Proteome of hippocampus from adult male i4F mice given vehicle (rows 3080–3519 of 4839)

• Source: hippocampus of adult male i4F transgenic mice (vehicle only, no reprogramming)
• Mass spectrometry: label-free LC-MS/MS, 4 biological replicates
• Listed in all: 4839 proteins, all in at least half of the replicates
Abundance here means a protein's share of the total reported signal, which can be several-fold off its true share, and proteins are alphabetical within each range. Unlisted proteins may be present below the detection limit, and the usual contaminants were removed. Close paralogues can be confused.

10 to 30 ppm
• Adcy1
• Agps
• Aldh1l2
• Apba1
• Apob
• Arhgap17
• Arhgap33
• Bcam
• Bckdk
• Becn1
• Cacng3
• Ccdc51
• Cd34
• Cdc16
• Cdkn1b
• Cetn2
• Clpx
• Cmc1
• Cnot3
• Cnot9
• Cntn3
• Col18a1
• Col4a1
• Cplx3
• Crhbp
• Cryzl1
• Ctnnbl1
• Cx3cl1
• Cyth1
• Daglb
• Dgkd
• Dkc1
• Drap1
• Efnb2
• Eif3m
• Elp4
• Emc4
• Erlec1
• Eva1a
• Exoc6
• Fip1l1
• Galc
• Gale
• Galk2
• Ghitm
• Gid8
• Gria4
• Gspt2
• Hscb
• Idi1
• Ifit1
• Iglon5
• Igsf11
• Iqcb1
• Islr2
• Itgb1
• Itpk1
• Klhl26
• Lama4
• Lrrc20
• Maip1
• Mapk8
• Mark4
• Mavs
• Mocs2
• Mon1a
• Mrpl17
• Mrpl18
• Mrpl22
• Mrpl50
• Mrpl58
• Mrps16
• Mrps30
• Mrps31
• Mrps9
• Mtmr6
• Mtr
• Mycbp
• Myl9
• Naa25
• Ncoa7
• Nek7
• Nkiras1
• Nlgn4l
• Nrbp1
• Nrxn3
• Nudcd2
• Nup35
• Nup62
• Osbp2
• Papss2
• Pdcd4
• Pgbd5
• Pik3r2
• Plg
• Plscr3
• Poldip3
• Prdx4
• Prpf40a
• Ptbp3
• Q9D9H8 Mitochondrial protein C2orf69 homolog
• Rab15
• Rab33a
• Rabgap1l
• Rapgef4
• Rb1cc1
• Rbck1
• Rock1
• Rwdd4
• Serpina1b
• Slc12a9
• Slc4a7
• Slc7a10
• Slitrk1
• Smad2
• Snapin
• Spire1
• Tamalin
• Tap2
• Tgtp2
• Thrsp
• Tmcc1
• Tnik
• Tpd52
• Trappc13
• Trappc14
• Triap1
• Tstd3
• Ttc19
• Tubgcp3
• Txndc9
• Uprt
• Usp32
• Vps41
• Vti1a
• Washc1
• Wbp11
• Xrn2
• Ybx1

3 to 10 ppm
• Aagab
• Aass
• Abca1
• Abi3
• Acad10
• Ace
• Acp2
• Acsl5
• Actl6a
• Adpgk
• Adprs
• Aftph
• Agpat5
• Aimp2
• Ajm1
• Aldh1a2
• Amt
• Apoc1
• Arc
• Arfgap3
• Arid1b
• Arl6
• Armt1
• Asap2
• Asph
• Atrn
• Atrx
• Atxn3
• Babam2
• Bcas2
• Brox
• Ca7
• Cacng2
• Camsap1
• Cars1
• Cavin2
• Cbx5
• Cc2d1b
• Cd109
• Cd99l2
• Chat
• Chga
• Ciao1
• Cisd3
• Clcn6
• Clip2
• Cltb
• Cmtm5
• Cnot2
• Coa6
• Commd7
• Cops7b
• Cox7b
• Cpm
• Cracd
• Crip1
• Crybb1
• Csnk1e
• Cstf3
• Cutc
• Cyth3
• Dab1
• Dcc
• Dcun1d2
• Ddx3y
• Ddx46
• Dennd1a
• Derl1
• Dgkh
• Dhcr7
• Dnajc19
• Doc2a
• Dpp9
• Dst
• Edil3
• Eefsec
• Ehd2
• Eif2a
• Enpp5
• Eny2
• Erap1
• Ermp1
• Extl2
• Fam234a
• Fbxo7
• Fdx1
• Fyn
• Gabra4
• Galm
• Gar1
• Gatad2b
• Get1
• Gfus
• Gnb5
• Gosr2
• Gpcpd1
• Gprasp1
• Gstm3
• Gys1
• H2-Q10
• Haghl
• Hax1
• Heatr5b
• Hecw2
• Hmgcs2
• Hmgn5
• Hnrnpd
• Icam1
• Ikbkg
• Ilf3
• Inpp5f
• Ipo11
• Itih1
• Itih2
• Jchain
• Kcna2
• Kcnc3
• Kcnip2
• Kcnj4
• Kcnj6
• Kifc2
• Klc4
• Ksr2
• Lag3
• Lamp1
• Larp6
• Lgals3bp
• Lims1
• Lpar1
• Lpcat4
• Lrrfip2
• Lsm14a
• Maea
• Manba
• Mbnl1
• Mfge8
• Mindy1
• Mipep
• Mlycd
• Mob2
• Mpdu1
• Mrpl37
• Mrpl38
• Mrpl41
• Mrps2
• Mrps26
• Mrps34
• Mta3
• Mtnd4
• Mybbp1a
• Myrip
• Naa10
• Napepld
• Nat14
• Nat8l
• Ncf1
• Ncs1
• Ndufaf4
• Nek9
• Nherf2
• Nlgn1
• Npc1
• Nsdhl
• Nt5c1a
• Ntmt1
• Nup133
• Ogfrl1
• Osbpl11
• Ostf1
• Pak5
• Pdzd8
• Phactr3
• Phkg1
• Pik3r1
• Pir
• Pitpnm3
• Pla2g15
• Plbd2
• Plch1
• Plgrkt
• Pltp
• Plxdc2
• Plxna2
• Plxnd1
• Pnck
• Polr2b
• Polr2e
• Pon3
• Ppp1r14a
• Ppp1r14c
• Prelp
• Prkag2
• Prmt8
• Prp4k
• Prph
• Psd2
• Psme3ip1
• Psmg2
• Ptgr1
• Ptn
• Ptpmt1
• Ptpn3
• Ptrh2
• Pum1
• Q9D7E4 UPF0449 protein C19orf25 homolog
• R3hdm2
• Rab33b
• Rab3ip
• Rab9a
• Rad23a
• Ralb
• Rbbp7
• Reep1
• Rgs20
• Rln3
• Rpa1
• Rpl22l1
• Rpl29
• Rprd1a
• Rptor
• Rtf1
• Rufy2
• Scg5
• Sco1
• Scrib
• Scrn2
• Sdsl
• Sec11c
• Sema4b
• Sema4d
• Sephs1
• Septin10
• Sf3a2
• Sf3b4
• Shoc2
• Skic3
• Slc16a1
• Slc17a6
• Slc1a6
• Slc7a11
• Slmap
• Smarcb1
• Smarcd1
• Smu1
• Snph
• Snx18
• Snx9
• Sos1
• Spata2l
• Spcs3
• Srprb
• Srrm1
• Stxbp5l
• Sv2c
• Swap70
• Tax1bp1
• Tax1bp3
• Tbc1d13
• Tbc1d22a
• Tbc1d8b
• Tbl2
• Tcof1
• Tenm1
• Tiam2
• Timm17b
• Tmed4
• Tmed8
• Tmem132a
• Tmem50b
• Tmem9b
• Tnfrsf21
• Tor1aip1
• Trhde
• Trpv2
• Tsc22d4
• Ttc38
• Ttc9
• Ttc9c
• Ttpal
• Tub
• Tusc3
• Txn2
• Ubac2
• Ubash3b
• Ube2f
• Usp25
• Uvrag
• Vma22
• Vps16
• Washc3
• Washc5
• Wdr45b
• Wdr5
• Xkr4
• Xpot
• Yif1b
• Yme1l1
• Zbtb8os
• Zc2hc1a
• Zer1
• Zw10